**Primosomal protein N' (priA) in Staphylococcus aureus**

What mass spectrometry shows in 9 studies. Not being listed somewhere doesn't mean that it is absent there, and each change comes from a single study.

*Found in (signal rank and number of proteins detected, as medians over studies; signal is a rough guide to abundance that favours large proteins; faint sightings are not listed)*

cultured cells	no. 870 of 1600 (7 studies, 470 to 1300)

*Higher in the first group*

6 µM L15 (5 h) vs DMSO, in Staphylococcus aureus USA300 Lac (JE2) cells: 2× (n=4)
cefazolin (16 µg/mL) vs untreated, in Staphylococcus aureus USA300 JE2 cultures in BHI broth: 1.9× (n=3)
growth in milk vs growth on BHI, in Staphylococcus aureus JE2 (MRSA) cultures grown on agar: 2.5× (n=5)
growth in milk vs growth on bovine serum, in Staphylococcus aureus JE2 (MRSA) cultures grown on agar: 4.4× (n=5)